## Salicylamide

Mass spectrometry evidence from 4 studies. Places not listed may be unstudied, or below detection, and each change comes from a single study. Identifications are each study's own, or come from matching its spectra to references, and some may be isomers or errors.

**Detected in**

* feces (Homo sapiens)	2 studies
* blood serum (Homo sapiens)	1 study
* dental plaque (microbial community with Homo sapiens)	1 study